Title: Rhizobium favelukesii LPU83_2139 6-phosphogluconate dehydrogenase, decarboxylating [W6RU16]

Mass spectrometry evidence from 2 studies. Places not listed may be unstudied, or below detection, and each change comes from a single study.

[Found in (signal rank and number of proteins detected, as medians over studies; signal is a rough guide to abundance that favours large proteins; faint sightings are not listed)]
cultured cells  no. 180 of 3300 (1 study)

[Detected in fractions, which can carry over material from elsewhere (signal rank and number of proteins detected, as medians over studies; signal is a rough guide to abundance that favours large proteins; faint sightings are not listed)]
cultured cells, membranes  no. 27 of 2800 (1 study)
cultured cells, cytosol  no. 64 of 1800 (1 study)